Serum metabolites of untreated control mice at 15 weeks, by GC-TOF mass spectrometry

Serum was taken at 15 weeks of age from control mice that never received antibiotics. They were the reference group in a study of low-dose antibiotics given early in life, which disturb the gut microbiota, and of cohousing treated with untreated mice so that microbes pass between them. Small polar metabolites were extracted, chemically derivatized and measured by gas chromatography–mass spectrometry, which covers sugars, amino acids, organic acids and free fatty acids well.

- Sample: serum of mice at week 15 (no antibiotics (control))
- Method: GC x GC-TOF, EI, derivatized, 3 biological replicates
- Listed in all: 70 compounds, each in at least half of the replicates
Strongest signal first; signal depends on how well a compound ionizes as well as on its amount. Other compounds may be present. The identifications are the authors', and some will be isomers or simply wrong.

- Lactic acid
- Palmitic acid
- Stearic acid
- MG 16:0
- Glucose
- Glycerol
- Phosphate
- MG 18:0
- Glutamine
- Lysine
- Glycine
- Pyroglutamic acid
- MG 14:0
- Tryptophan
- Cholesterol
- Tyrosine
- Alanine
- 3-Hydroxybutyric acid
- Creatine
- Citric acid
- Serine
- Succinic acid
- Ornithine
- Urea
- Leucine
- Threonine
- Valine
- Heptadecanoic acid
- Arachidic acid
- Enolpyruvate
- Histidine
- 1,5-Anhydroglucitol
- Myristic acid
- Isoleucine
- Phenylalanine
- Oxalic acid
- alpha-Tocopherol
- Proline
- Benzoic acid
- Oleic acid
- Linoleic acid
- Uric acid
- Lauric acid
- 2-Deoxyerythritol
- Aminomalonic acid
- Palmitoleic acid
- Malic acid
- Fructose
- Glutamic acid
- Glycolic acid
- 2-Hydroxybutyric acid
- Aspartic acid
- 4-Hydroxyproline
- 2-Hydroxypyridine
- Pentadecanoic acid
- Pelargonic acid
- Cystine
- Octadecanol
- Batyl alcohol
- Glucose 6-phosphate
- Pinitol
- Uracil
- Ribitol
- 2-Oxoglutaric acid
- 2-Hydroxyglutaric acid
- Salicylic acid
- Arachidonic acid
- N-Acetylaspartic acid
- Shikimic acid
- Fructose 6-phosphate

Lactic acid, the saturated free fatty acids palmitic and stearic acid, monoacylglycerols and glucose give the strongest signals, followed by glycerol, phosphate and amino acids such as glutamine, lysine and glycine. Free saturated fatty acids are a common background in gas chromatography, so their high rank may partly reflect the method rather than circulating levels. Pinitol, a plant cyclitol, probably comes from the chow.